# KPNA5 – karyopherin subunit alpha 5 in Sus scrofa

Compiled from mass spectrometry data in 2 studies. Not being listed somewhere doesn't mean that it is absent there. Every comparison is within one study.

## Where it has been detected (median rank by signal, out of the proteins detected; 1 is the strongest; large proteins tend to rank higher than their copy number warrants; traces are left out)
pancreatic ductal organoids	#2300 of 8300 (1 study)

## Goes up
6 months vs 0 months old, large-body Lijiang pigs — longissimus dorsi muscle of large-body Lijiang pigs — 1.9× (n=3)
6 months vs 0 months old, small-body Lijiang pigs — longissimus dorsi muscle of small-body Lijiang pigs — 1.8× (n=3)